Os09g0537700 protein (Os09g0537700) in Oryza sativa

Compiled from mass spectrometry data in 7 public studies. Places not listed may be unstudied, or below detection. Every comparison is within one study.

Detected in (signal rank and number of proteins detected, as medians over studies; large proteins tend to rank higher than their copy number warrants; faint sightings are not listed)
* leaf (Oryza sativa with Schizotetranychus oryzae): #7 of 510 (1 study)
* seedling: #32 of 4200 (1 study)
* leaf: #200 of 7500 (5 studies, 15 to 5000)
* shoot: #590 of 4300 (1 study)
* shoot (Oryza sativa with Rhizoctonia solani): #770 of 4300 (1 study)

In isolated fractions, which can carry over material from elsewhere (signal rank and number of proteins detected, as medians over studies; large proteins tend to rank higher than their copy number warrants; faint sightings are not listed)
* shoot, extracellular vesicles: #64 of 3900 (1 study)
* shoot, extracellular vesicles (Oryza sativa with Rhizoctonia solani): #110 of 3300 (1 study)

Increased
* leaves of greenhouse-grown Oryza sativa cv. Nipponbare plants | Schizotetranychus oryzae infestation vs control | 2.9-fold (n=3)

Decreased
* leaves of Oryza sativa subsp. japonica cv. Nipponbare plants | hd1-1 mutant vs wild type, both under long days | 2.7-fold (n=3)